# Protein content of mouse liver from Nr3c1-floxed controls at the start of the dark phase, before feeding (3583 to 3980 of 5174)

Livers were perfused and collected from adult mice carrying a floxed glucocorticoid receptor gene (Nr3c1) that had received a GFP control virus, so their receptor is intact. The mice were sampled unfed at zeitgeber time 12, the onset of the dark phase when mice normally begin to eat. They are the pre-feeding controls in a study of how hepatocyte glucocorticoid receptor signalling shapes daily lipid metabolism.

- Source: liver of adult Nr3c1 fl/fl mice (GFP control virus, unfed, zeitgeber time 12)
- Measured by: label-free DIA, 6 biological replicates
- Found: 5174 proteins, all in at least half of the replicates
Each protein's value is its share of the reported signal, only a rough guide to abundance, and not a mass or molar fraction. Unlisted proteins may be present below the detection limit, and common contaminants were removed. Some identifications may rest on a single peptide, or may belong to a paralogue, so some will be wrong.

- Ankycorbin (Rai14)	11 ppm
- Four and a half LIM domains protein 1 (Fhl1)	11 ppm
- Galectin-related protein (Lgalsl)	11 ppm
- Scavenger receptor cysteine-rich type 1 protein M130 (Cd163)	11 ppm
- F-box only protein 7 (Fbxo7)	11 ppm
- Annexin A1 (Anxa1)	11 ppm
- Dol-P-Glc:Glc(2)Man(9)GlcNAc(2)-PP-Dol alpha-1,2-glucosyltransferase (Alg10b)	11 ppm
- Cytochrome P450 20A1 (Cyp20a1)	11 ppm
- Ankyrin-1 (Ank1)	11 ppm
- Calpastatin (Cast)	11 ppm
- H-2 class I histocompatibility antigen, Q7 alpha chain (H2-Q7)	11 ppm
- Cytochrome P450 2J6 (Cyp2j6)	11 ppm
- Leydig cell tumor 10 kDa protein homolog (D8Ertd738e)	11 ppm
- Beta-arrestin-2 (Arrb2)	11 ppm
- Signal transducer and activator of transcription 5B (Stat5b)	11 ppm
- Selenoprotein S (Selenos)	11 ppm
- Ras-related protein R-Ras2 (Rras2)	11 ppm
- N-acylneuraminate-9-phosphatase (Nanp)	11 ppm
- Striatin-interacting protein 1 (Strip1)	11 ppm
- Tetratricopeptide repeat protein 39B (Ttc39b)	11 ppm
- Origin recognition complex subunit 5 (Orc5)	11 ppm
- ATP synthase mitochondrial F1 complex assembly factor 2 (Atpaf2)	11 ppm
- 2',5'-phosphodiesterase 12 (Pde12)	11 ppm
- Anoctamin-10 (Ano10)	11 ppm
- Inositol-3-phosphate synthase 1 (Isyna1)	11 ppm
- V-type proton ATPase subunit D (Atp6v1d)	11 ppm
- Ribosome biogenesis regulatory protein homolog (Rrs1)	11 ppm
- DnaJ homolog subfamily C member 1 (Dnajc1)	11 ppm
- Deubiquitinating protein VCPIP1 (Vcpip1)	11 ppm
- Glucose-induced degradation protein 8 homolog (Gid8)	11 ppm
- Adenosine 5'-monophosphoramidase HINT3 (Hint3)	11 ppm
- Cleavage stimulation factor subunit 1 (Cstf1)	11 ppm
- Serine/threonine-protein kinase 38 (Stk38)	11 ppm
- Actin-like protein 6A (Actl6a)	11 ppm
- Polymerase delta-interacting protein 3 (Poldip3)	11 ppm
- LLGL scribble cell polarity complex component 2 (Llgl2)	11 ppm
- Carbonic anhydrase 1 (Ca1)	11 ppm
- Protein YIF1B (Yif1b)	11 ppm
- Uridine-cytidine kinase 1 (Uck1)	11 ppm
- CWF19-like protein 2 (Cwf19l2)	11 ppm
- Transcription elongation factor SPT4-A (Supt4h1a/Supt4h1b)	11 ppm
- Mammalian ependymin-related protein 1 (Epdr1)	11 ppm
- Myogenesis-regulating glycosidase (Myorg)	11 ppm
- Insulin-like growth factor-binding protein 4 (Igfbp4)	11 ppm
- BSD domain-containing protein 1 (Bsdc1)	11 ppm
- Emerin (Emd)	11 ppm
- Atypical kinase COQ8B, mitochondrial (Coq8b)	11 ppm
- Heme oxygenase 1 (Hmox1)	11 ppm
- BMP-2-inducible protein kinase (Bmp2k)	11 ppm
- Charged multivesicular body protein 6 (Chmp6)	11 ppm
- Lipid scramblase CLPTM1L (Clptm1l)	11 ppm
- Alpha-ketoglutarate-dependent dioxygenase alkB homolog 3 (Alkbh3)	11 ppm
- Immunity-related GTPase family Q protein (Irgq)	11 ppm
- Arginine-hydroxylase NDUFAF5, mitochondrial (Ndufaf5)	11 ppm
- Ectonucleotide pyrophosphatase/phosphodiesterase family member 3 (Enpp3)	11 ppm
- Endoglin (Eng)	11 ppm
- U4/U6 small nuclear ribonucleoprotein Prp31 (Prpf31)	11 ppm
- Sodium channel and clathrin linker 1 (Sclt1)	11 ppm
- Tyrosine-protein kinase JAK1 (Jak1)	11 ppm
- WD repeat-containing protein 7 (Wdr7)	11 ppm
- Interleukin enhancer-binding factor 2 (Ilf2)	11 ppm
- Collagen alpha-5(VI) chain (Col6a5)	11 ppm
- Golgin subfamily A member 2 (Golga2)	11 ppm
- CCR4-NOT transcription complex subunit 2 (Cnot2)	11 ppm
- Zinc finger CCHC domain-containing protein 8 (Zcchc8)	11 ppm
- Spliceosome-associated protein CWC15 homolog (Cwc15)	11 ppm
- RNA-binding protein 12 (Rbm12)	11 ppm
- Coiled-coil domain-containing protein 93 (Ccdc93)	11 ppm
- Alpha-taxilin (Txlna)	11 ppm
- UBX domain-containing protein 6 (Ubxn6)	11 ppm
- Nck-associated protein 1 (Nckap1)	11 ppm
- L-fucose kinase (Fcsk)	11 ppm
- Probable cysteine--tRNA ligase, mitochondrial (Cars2)	11 ppm
- Lysophosphatidylserine lipase ABHD12 (Abhd12)	11 ppm
- U3 small nucleolar RNA-associated protein 6 homolog (Utp6)	11 ppm
- Proteasome assembly chaperone 1 (Psmg1)	11 ppm
- Small subunit processome component 20 homolog (Utp20)	11 ppm
- Bis(5'-adenosyl)-triphosphatase enpp4 (Enpp4)	11 ppm
- GTP-binding protein 4 (Gtpbp4)	11 ppm
- Coagulation factor IX (F9)	11 ppm
- Protein FAM210B, mitochondrial (Fam210b)	11 ppm
- Solute carrier family 12 member 7 (Slc12a7)	11 ppm
- SPRY domain-containing protein 7 (Spryd7)	11 ppm
- ADP-ribosylation factor-binding protein GGA1 (Gga1)	11 ppm
- Ig gamma-2A chain C region secreted form (P01864)	11 ppm
- Nuclear cap-binding protein subunit 2 (Ncbp2)	11 ppm
- Alpha-amylase 1 (Amy1)	11 ppm
- Prefoldin subunit 3 (Vbp1)	11 ppm
- Chromodomain-helicase-DNA-binding protein 8 (Chd8)	11 ppm
- Nuclear pore complex protein Nup54 (Nup54)	11 ppm
- Fructosamine-3-kinase (Fn3k)	11 ppm
- A-kinase anchor protein 8 (Akap8)	11 ppm
- Splicing factor 45 (Rbm17)	11 ppm
- Ras-related protein Rab-22A (Rab22a)	11 ppm
- Activating signal cointegrator 1 complex subunit 2 (Ascc2)	11 ppm
- Protein disulfide-isomerase TMX3 (Tmx3)	11 ppm
- THO complex subunit 6 homolog (Thoc6)	11 ppm
- WD repeat-containing protein 82 (Wdr82)	11 ppm
- Glia maturation factor gamma (Gmfg)	11 ppm
- Cell division cycle 5-like protein (Cdc5l)	11 ppm
- Receptor-type tyrosine-protein phosphatase F (Ptprf)	11 ppm
- N-acetyltransferase family 8 member 7 (Nat8f7/Nat8f3)	11 ppm
- Exocyst complex component 1 (Exoc1)	11 ppm
- Signal peptide peptidase-like 2A (Sppl2a)	11 ppm
- DCC-interacting protein 13-alpha (Appl1)	11 ppm
- GTP-binding protein Rheb (Rheb)	11 ppm
- LEM domain-containing protein 2 (Lemd2)	11 ppm
- DnaJ homolog subfamily B member 1 (Dnajb1)	11 ppm
- Prefoldin subunit 6 (Pfdn6)	11 ppm
- Formylglycine-generating enzyme (Sumf1)	11 ppm
- Solute carrier family 25 member 32 (Slc25a32)	11 ppm
- Serine/threonine-protein kinase Nek9 (Nek9)	11 ppm
- TBC1 domain family member 5 (Tbc1d5)	11 ppm
- Phosphoenolpyruvate carboxykinase [GTP], mitochondrial (Pck2)	11 ppm
- C-terminal-binding protein 1 (Ctbp1)	11 ppm
- EH domain-containing protein 2 (Ehd2)	11 ppm
- Mitochondrial outer membrane protein SLC25A46 (Slc25a46)	11 ppm
- FAST kinase domain-containing protein 2, mitochondrial (Fastkd2)	11 ppm
- Striatin-3 (Strn3)	11 ppm
- Mothers against decapentaplegic homolog 3 (Smad3)	11 ppm
- Inhibitor of nuclear factor kappa-B kinase subunit alpha (Chuk)	11 ppm
- Protein-lysine N-trimethyltransferase SMYD5 (Smyd5)	11 ppm
- DnaJ homolog subfamily B member 12 (Dnajb12)	11 ppm
- Disabled homolog 2 (Dab2)	11 ppm
- Structural maintenance of chromosomes protein 1A (Smc1a)	11 ppm
- Nuclear pore complex protein Nup160 (Nup160)	10 ppm
- Insulin receptor (Insr)	10 ppm
- Amino acid transporter heavy chain SLC3A2 (Slc3a2)	10 ppm
- Vacuolar protein sorting-associated protein 26C (Vps26c)	10 ppm
- Protein phosphatase 1 regulatory subunit 21 (Ppp1r21)	10 ppm
- Paraspeckle component 1 (Pspc1)	10 ppm
- Neuroplastin (Nptn)	10 ppm
- WASH complex subunit 4 (Washc4)	10 ppm
- Ras-related protein Rab-35 (Rab35)	10 ppm
- Sphingomyelin phosphodiesterase 2 (Smpd2)	10 ppm
- THUMP domain-containing protein 1 (Thumpd1)	10 ppm
- SAFB-like transcription modulator (Sltm)	10 ppm
- Small acidic protein (Smap)	10 ppm
- RAC-beta serine/threonine-protein kinase (Akt2)	10 ppm
- Microtubule-associated tumor suppressor 1 homolog (Mtus1)	10 ppm
- Vesicle transport protein USE1 (Use1)	10 ppm
- ATP-binding cassette sub-family G member 5 (Abcg5)	10 ppm
- GDP-D-glucose phosphorylase 1 (Gdpgp1)	10 ppm
- Nuclear factor 1 C-type (Nfic)	10 ppm
- E3 ubiquitin-protein ligase BRE1A (Rnf20)	10 ppm
- Catechol O-methyltransferase domain-containing protein 1 (Comtd1)	10 ppm
- Ubiquinol-cytochrome c reductase complex assembly factor 2 (Uqcc2)	10 ppm
- Disintegrin and metalloproteinase domain-containing protein 10 (Adam10)	10 ppm
- NAD kinase (Nadk)	10 ppm
- Dual E2 ubiquitin-conjugating enzyme/E3 ubiquitin-protein ligase BIRC6 (Birc6)	10 ppm
- Transmembrane protease serine 6 (Tmprss6)	10 ppm
- Telomerase RNA component interacting RNase (Trir)	10 ppm
- Cytoplasmic phosphatidylinositol transfer protein 1 (Pitpnc1)	10 ppm
- Acyl-coenzyme A thioesterase 2, mitochondrial (Acot2)	10 ppm
- HCLS1-binding protein 3 (Hs1bp3)	10 ppm
- Probable proline--tRNA ligase, mitochondrial (Pars2)	10 ppm
- Desmocollin-2 (Dsc2)	10 ppm
- Transcriptional repressor protein YY1 (Yy1)	10 ppm
- Ubiquitin-associated domain-containing protein 1 (Ubac1)	10 ppm
- Nicotinamide/nicotinic acid mononucleotide adenylyltransferase 3 (Nmnat3)	10 ppm
- RWD domain-containing protein 4 (Rwdd4)	10 ppm
- ATP-binding cassette sub-family G member 8 (Abcg8)	10 ppm
- Syntaxin-18 (Stx18)	10 ppm
- Methyl-CpG-binding protein 2 (Mecp2)	10 ppm
- Pancreatic alpha-amylase 2a5 (Amy2a5)	10 ppm
- NAD-dependent protein lipoamidase sirtuin-4, mitochondrial (Sirt4)	10 ppm
- Erbin (Erbin)	10 ppm
- Monocarboxylate transporter 2 (Slc16a7)	10 ppm
- Upstream-binding protein 1 (Ubp1)	10 ppm
- Protein phosphatase methylesterase 1 (Ppme1)	10 ppm
- Myotubularin (Mtm1)	10 ppm
- Inter-alpha-trypsin inhibitor heavy chain H1 (Itih1)	10 ppm
- Transferrin receptor protein 1 (Tfrc)	10 ppm
- E3 ubiquitin-protein ligase ZNF598 (Znf598)	10 ppm
- Ribonucleoside-diphosphate reductase large subunit (Rrm1)	10 ppm
- Calcitonin gene-related peptide type 1 receptor (Calcrl)	10 ppm
- MTOR-associated protein MEAK7 (Meak7)	10 ppm
- FAD-dependent oxidoreductase domain-containing protein 1 (Foxred1)	10 ppm
- UPF0688 protein C1orf174 homolog (Q80WR5)	10 ppm
- dCTP pyrophosphatase 1 (Dctpp1)	10 ppm
- Nucleolar protein 16 (Nop16)	10 ppm
- Exocyst complex component 4 (Exoc4)	10 ppm
- Protein YIF1A (Yif1a)	10 ppm
- Ubiquitin-like protein 4A (Ubl4a)	10 ppm
- DNA-directed RNA polymerase II subunit RPB9 (Polr2i)	10 ppm
- Golgi-resident adenosine 3',5'-bisphosphate 3'-phosphatase (Bpnt2)	10 ppm
- Arf-GAP with dual PH domain-containing protein 2 (Adap2)	10 ppm
- Cysteine and glycine-rich protein 2 (Csrp2)	10 ppm
- Glycine amidinotransferase, mitochondrial (Gatm)	10 ppm
- Solute carrier family 23 member 1 (Slc23a1)	10 ppm
- Translation initiation factor eIF2B subunit beta (Eif2b2)	10 ppm
- Dystrobrevin beta (Dtnb)	10 ppm
- Protein kinase C alpha type (Prkca)	10 ppm
- Small ribosomal subunit protein bS18m (Mrps18c)	10 ppm
- Hormone-sensitive lipase (Lipe)	10 ppm
- Ankyrin repeat and SOCS box protein 7 (Asb7)	10 ppm
- Mitochondrial import receptor subunit TOM34 (Tomm34)	10 ppm
- WD and tetratricopeptide repeats protein 1 (Wdtc1)	10 ppm
- E3 ubiquitin-protein ligase RNF123 (Rnf123)	10 ppm
- Ataxin-2-like protein (Atxn2l)	10 ppm
- Cytosolic iron-sulfur assembly component 2B (Ciao2b)	10 ppm
- Pantothenate kinase 1 (Pank1)	10 ppm
- Dynein light chain Tctex-type 3 (Dynlt3)	9.9 ppm
- Cell surface glycoprotein MUC18 (Mcam)	9.9 ppm
- Copper homeostasis protein cutC homolog (Cutc)	9.9 ppm
- Exosome complex component RRP45 (Exosc9)	9.9 ppm
- G-protein coupled receptor family C group 5 member C (Gprc5c)	9.9 ppm
- Endophilin-B1 (Sh3glb1)	9.9 ppm
- Endoplasmic reticulum lectin 1 (Erlec1)	9.9 ppm
- DNA replication licensing factor MCM2 (Mcm2)	9.9 ppm
- Ubiquitin-like domain-containing CTD phosphatase 1 (Ublcp1)	9.9 ppm
- Tubulin gamma-1 chain (Tubg1)	9.9 ppm
- Rho GTPase-activating protein 12 (Arhgap12)	9.9 ppm
- Damage-control phosphatase ARMT1 (Armt1)	9.9 ppm
- Large ribosomal subunit protein mL63 (Mrpl57)	9.9 ppm
- CBP80/20-dependent translation initiation factor (Ctif)	9.9 ppm
- Polypeptide N-acetylgalactosaminyltransferase 2 (Galnt2)	9.9 ppm
- Interleukin-6 receptor subunit beta (Il6st)	9.9 ppm
- Insulin-like growth factor-binding protein 7 (Igfbp7)	9.8 ppm
- Receptor expression-enhancing protein 3 (Reep3)	9.8 ppm
- Splicing factor 3B subunit 6 (Sf3b6)	9.8 ppm
- YTH domain-containing family protein 1 (Ythdf1)	9.8 ppm
- Immunoglobulin heavy constant mu (Ighm)	9.8 ppm
- Protein C10 (Grcc10)	9.8 ppm
- Plasmalemma vesicle-associated protein (Plvap)	9.8 ppm
- Protein deacetylase HDAC6 (Hdac6)	9.8 ppm
- Protein arginine N-methyltransferase 5 (Prmt5)	9.8 ppm
- CCR4-NOT transcription complex subunit 9 (Cnot9)	9.7 ppm
- ARF GTPase-activating protein GIT2 (Git2)	9.7 ppm
- Sister chromatid cohesion protein PDS5 homolog B (Pds5b)	9.7 ppm
- Insulin-like growth factor-binding protein 2 (Igfbp2)	9.7 ppm
- COMM domain-containing protein 10 (Commd10)	9.7 ppm
- Alpha-ketoglutarate dehydrogenase component 4 (Kgd4)	9.7 ppm
- Eukaryotic translation initiation factor 2D (Eif2d)	9.7 ppm
- Serine/threonine-protein phosphatase 2A 56 kDa regulatory subunit epsilon isoform (Ppp2r5e)	9.7 ppm
- BAG family molecular chaperone regulator 1 (Bag1)	9.7 ppm
- Bifunctional polynucleotide phosphatase/kinase (Pnkp)	9.7 ppm
- Growth factor receptor-bound protein 7 (Grb7)	9.7 ppm
- Peroxisomal membrane protein PEX13 (Pex13)	9.7 ppm
- Vacuolar protein sorting-associated protein 51 homolog (Vps51)	9.7 ppm
- Alpha-1,3-mannosyl-glycoprotein 2-beta-N-acetylglucosaminyltransferase (Mgat1)	9.7 ppm
- Scavenger receptor cysteine-rich domain-containing protein DMBT1 (Dmbt1)	9.7 ppm
- FK506-binding protein 15 (Fkbp15)	9.7 ppm
- L-aminoadipate-semialdehyde dehydrogenase-phosphopantetheinyl transferase (Aasdhppt)	9.7 ppm
- Complement component C8 beta chain (C8b)	9.7 ppm
- Complement component C9 (C9)	9.6 ppm
- Leucine-rich repeat-containing protein 40 (Lrrc40)	9.6 ppm
- Protein MON2 homolog (Mon2)	9.6 ppm
- Influenza virus NS1A-binding protein homolog (Ivns1abp)	9.6 ppm
- Endoplasmic reticulum-Golgi intermediate compartment protein 3 (Ergic3)	9.6 ppm
- Peptidyl-prolyl cis-trans isomerase NIMA-interacting 1 (Pin1)	9.6 ppm
- Pumilio homolog 1 (Pum1)	9.6 ppm
- Large ribosomal subunit protein mL40 (Mrpl40)	9.6 ppm
- Tumor protein D52 (Tpd52)	9.6 ppm
- TBC1 domain family member 17 (Tbc1d17)	9.6 ppm
- Heterogeneous nuclear ribonucleoprotein L-like (Hnrnpll)	9.6 ppm
- Very long chain fatty acid elongase 1 (Elovl1)	9.6 ppm
- StAR-related lipid transfer protein 4 (Stard4)	9.6 ppm
- Lipid transferase CIDEB (Cideb)	9.6 ppm
- GDP-Man:Man(3)GlcNAc(2)-PP-Dol alpha-1,2-mannosyltransferase (Alg11)	9.6 ppm
- Ubiquitin carboxyl-terminal hydrolase 16 (Usp16)	9.5 ppm
- DENN domain-containing protein 10 (Dennd10)	9.5 ppm
- Beta-1,4 N-acetylgalactosaminyltransferase 1 (B4galnt1)	9.5 ppm
- MKI67 FHA domain-interacting nucleolar phosphoprotein (Nifk)	9.5 ppm
- Zinc finger CCCH domain-containing protein 15 (Zc3h15)	9.5 ppm
- Hyccin 2 (Hycc2)	9.5 ppm
- Protein FAM114A2 (Fam114a2)	9.5 ppm
- Negative elongation factor B (Nelfb)	9.5 ppm
- Elongator complex protein 1 (Elp1)	9.5 ppm
- Serine/threonine-protein kinase PRP4 homolog (Prp4k)	9.5 ppm
- Interferon-induced GTP-binding protein Mx1 (Mx1)	9.5 ppm
- Carboxypeptidase N subunit 2 (Cpn2)	9.5 ppm
- Replication protein A 70 kDa DNA-binding subunit (Rpa1)	9.5 ppm
- Phosphatidylinositol 3-kinase regulatory subunit alpha (Pik3r1)	9.5 ppm
- Myosin-14 (Myh14)	9.5 ppm
- PSME3-interacting protein (Psme3ip1)	9.5 ppm
- N-acetylneuraminate lyase (Npl)	9.5 ppm
- STE20-like serine/threonine-protein kinase (Slk)	9.4 ppm
- RNA-binding protein 15 (Rbm15)	9.4 ppm
- Interferon-induced helicase C domain-containing protein 1 (Ifih1)	9.4 ppm
- U4/U6.U5 tri-snRNP-associated protein 1 (Sart1)	9.4 ppm
- Small ribosomal subunit protein uS9m (Mrps9)	9.4 ppm
- Alanine--tRNA ligase, mitochondrial (Aars2)	9.4 ppm
- Nucleoporin SEH1 (Seh1l)	9.4 ppm
- U4/U6 small nuclear ribonucleoprotein Prp4 (Prpf4)	9.4 ppm
- Palmitoyltransferase ZDHHC5 (Zdhhc5)	9.4 ppm
- LIM and senescent cell antigen-like-containing domain protein 1 (Lims1)	9.3 ppm
- Gamma-adducin (Add3)	9.3 ppm
- Histone-lysine N-methyltransferase 2A (Kmt2a)	9.3 ppm
- COMM domain-containing protein 1 (Commd1)	9.3 ppm
- Nuclear autoantigenic sperm protein (Nasp)	9.3 ppm
- Peroxisomal membrane protein 11B (Pex11b)	9.3 ppm
- CCAAT/enhancer-binding protein beta (Cebpb)	9.3 ppm
- Abl interactor 1 (Abi1)	9.3 ppm
- Nondiscriminating glutamyl-tRNA synthetase EARS2, mitochondrial (Ears2)	9.3 ppm
- Coiled-coil domain-containing protein 6 (Ccdc6)	9.3 ppm
- NFX1-type zinc finger-containing protein 1 (Znfx1)	9.3 ppm
- Rab3 GTPase-activating protein catalytic subunit (Rab3gap1)	9.3 ppm
- Target of Myb1 membrane trafficking protein (Tom1)	9.3 ppm
- Tyrosine-protein phosphatase non-receptor type 11 (Ptpn11)	9.2 ppm
- Triacylglycerol hydrolase DDHD2 (Ddhd2)	9.2 ppm
- Protein O-GlcNAcase (Oga)	9.2 ppm
- Small ribosomal subunit protein uS12m (Mrps12)	9.2 ppm
- PTB-containing, cubilin and LRP1-interacting protein (Pid1)	9.2 ppm
- Thioredoxin-related transmembrane protein 4 (Tmx4)	9.2 ppm
- Bcl-2 homologous antagonist/killer (Bak1)	9.2 ppm
- Retinoic acid receptor responder protein 2 (Rarres2)	9.2 ppm
- Guanylate cyclase soluble subunit alpha-1 (Gucy1a1)	9.2 ppm
- Interferon regulatory factor 2 (Irf2)	9.2 ppm
- Neurocalcin-delta (Ncald)	9.2 ppm
- TOM1-like protein 2 (Tom1l2)	9.1 ppm
- Mitochondrial ribosome-associated GTPase 1 (Mtg1)	9.1 ppm
- GPI-anchor transamidase component PIGS (Pigs)	9.1 ppm
- Inositol hexakisphosphate and diphosphoinositol-pentakisphosphate kinase 2 (Ppip5k2)	9.1 ppm
- Dystrophin (Dmd)	9.1 ppm
- Vacuolar protein sorting-associated protein 37A (Vps37a)	9.1 ppm
- Regulation of nuclear pre-mRNA domain-containing protein 2 (Rprd2)	9.1 ppm
- Vesicle transport protein GOT1A (Golt1a)	9.1 ppm
- CMP-N-acetylneuraminate-beta-galactosamide-alpha-2,3-sialyltransferase 4 (St3gal4)	9.1 ppm
- Coiled-coil domain-containing protein 167 (Ccdc167)	9.1 ppm
- Cytoskeleton-associated protein 5 (Ckap5)	9.1 ppm
- Vacuolar protein sorting-associated protein 11 homolog (Vps11)	9.1 ppm
- Mitochondrial nicotinamide adenine dinucleotide transporter SLC25A51 (Slc25a51)	9.1 ppm
- Protein ABHD15 (Abhd15)	9.1 ppm
- Ras-related GTP-binding protein C (Rragc)	9.1 ppm
- Transcriptional repressor p66 alpha (Gatad2a)	9.1 ppm
- tRNA-splicing endonuclease subunit Sen34 (Tsen34)	9.1 ppm
- Arf-GAP domain and FG repeat-containing protein 1 (Agfg1)	9.1 ppm
- Serine/threonine-protein phosphatase 2A 56 kDa regulatory subunit gamma isoform (Ppp2r5c)	9.1 ppm
- Cytoplasmic FMR1-interacting protein 2 (Cyfip2)	9 ppm
- Switch-associated protein 70 (Swap70)	9 ppm
- Serine/threonine-protein phosphatase 2A 55 kDa regulatory subunit B delta isoform (Ppp2r2d)	9 ppm
- Transcriptional repressor p66-beta (Gatad2b)	9 ppm
- Myosin-1 (Myh1)	9 ppm
- Exportin-T (Xpot)	9 ppm
- Alpha-1,6-mannosyl-glycoprotein 2-beta-N-acetylglucosaminyltransferase (Mgat2)	9 ppm
- Profilin-2 (Pfn2)	9 ppm
- Protein argonaute-1 (Ago1)	9 ppm
- AN1-type zinc finger protein 2B (Zfand2b)	9 ppm
- Iron-sulfur cluster assembly 1 homolog, mitochondrial (Isca1)	9 ppm
- Echinoderm microtubule-associated protein-like 4 (Eml4)	9 ppm
- Bis(monoacylglycero)phosphate synthase CLN5 (Cln5)	9 ppm
- Calcium/manganese antiporter SLC30A10 (Slc30a10)	9 ppm
- RNA-binding protein 10 (Rbm10)	9 ppm
- Protein mono-ADP-ribosyltransferase PARP4 (Parp4)	9 ppm
- Sialidase-1 (Neu1)	9 ppm
- RalBP1-associated Eps domain-containing protein 2 (Reps2)	8.9 ppm
- Trafficking protein particle complex subunit 13 (Trappc13)	8.9 ppm
- ADP-ribosylation factor GTPase-activating protein 1 (Arfgap1)	8.9 ppm
- Fibulin-5 (Fbln5)	8.9 ppm
- TBC1 domain family member 24 (Tbc1d24)	8.9 ppm
- Cdc42 effector protein 4 (Cdc42ep4)	8.9 ppm
- E3 ubiquitin-protein transferase MAEA (Maea)	8.9 ppm
- Cyclin-dependent kinase 11B (Cdk11b)	8.9 ppm
- Retinoic acid receptor RXR-alpha (Rxra)	8.9 ppm
- Conserved oligomeric Golgi complex subunit 4 (Cog4)	8.9 ppm
- Nuclear pore complex protein Nup133 (Nup133)	8.9 ppm
- Leucine zipper transcription factor-like protein 1 (Lztfl1)	8.9 ppm
- Arf-GAP with coiled-coil, ANK repeat and PH domain-containing protein 2 (Acap2)	8.9 ppm
- Elongator complex protein 2 (Elp2)	8.8 ppm
- Reticulocalbin-1 (Rcn1)	8.8 ppm
- WD repeat-containing protein 43 (Wdr43)	8.8 ppm
- Golgi to ER traffic protein 4 homolog (Get4)	8.8 ppm
- Dysferlin (Dysf)	8.8 ppm
- SID1 transmembrane family member 2 (Sidt2)	8.8 ppm
- Di-N-acetylchitobiase (Ctbs)	8.8 ppm
- Protein Dr1 (Dr1)	8.8 ppm
- Plexin-A1 (Plxna1)	8.8 ppm
- Protein HEXIM1 (Hexim1)	8.8 ppm
- E3 ubiquitin-protein ligase ARIH2 (Arih2)	8.8 ppm
- Ribulose-phosphate 3-epimerase (Rpe)	8.8 ppm
- PALM2-AKAP2 fusion protein (Pakap)	8.8 ppm
- ATP-dependent RNA helicase DHX30 (Dhx30)	8.8 ppm
- mRNA export factor (Rae1)	8.8 ppm
- DnaJ homolog subfamily C member 2 (Dnajc2)	8.8 ppm
- CCR4-NOT transcription complex subunit 11 (Cnot11)	8.8 ppm
- Probable ATP-dependent RNA helicase DDX20 (Ddx20)	8.8 ppm
- Nuclear cap-binding protein subunit 3 (Ncbp3)	8.8 ppm
- Kelch domain-containing protein 7A (Klhdc7a)	8.7 ppm
- Protein FAM91A1 (Fam91a1)	8.7 ppm
- GPN-loop GTPase 1 (Gpn1)	8.7 ppm
- Leucyl-cystinyl aminopeptidase (Lnpep)	8.7 ppm
- Craniofacial development protein 1 (Cfdp1)	8.7 ppm
- Rho guanine nucleotide exchange factor 7 (Arhgef7)	8.7 ppm
- Ribonuclease 4 (Rnase4)	8.7 ppm
- DNA polymerase delta subunit 2 (Pold2)	8.7 ppm
- Methyl-CpG-binding domain protein 2 (Mbd2)	8.7 ppm
- Electron transfer flavoprotein regulatory factor 1 (Etfrf1)	8.7 ppm
- RNA-binding protein 7 (Rbm7)	8.7 ppm
- Tetratricopeptide repeat protein 1 (Ttc1)	8.7 ppm
- PH and SEC7 domain-containing protein 3 (Psd3)	8.7 ppm
- NudC domain-containing protein 1 (Nudcd1)	8.7 ppm
- RNA-binding protein 4 (Rbm4)	8.7 ppm
- RNA polymerase II-associated protein 3 (Rpap3)	8.7 ppm
- V-type proton ATPase subunit H (Atp6v1h)	8.7 ppm
- Lactotransferrin (Ltf)	8.7 ppm
- Tubulin polymerization-promoting protein (Tppp)	8.7 ppm
- Dystonin (Dst)	8.6 ppm